Title: GTP binding protein (Os05g0357600), Oryza sativa

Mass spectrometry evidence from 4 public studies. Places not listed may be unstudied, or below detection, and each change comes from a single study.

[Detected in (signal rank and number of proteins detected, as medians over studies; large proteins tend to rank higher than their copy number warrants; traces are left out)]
• seed [no. 1000 of 6000 (1 study)]
• leaf [no. 2400 of 7500 (3 studies, 1500 to 2700)]
• shoot [no. 2200 of 4300 (1 study)]
• shoot (Oryza sativa with Rhizoctonia solani) [no. 2300 of 4300 (1 study)]

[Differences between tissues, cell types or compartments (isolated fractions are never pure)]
• Oryza sativa | seed vs leaf | 1.8x higher (n=3)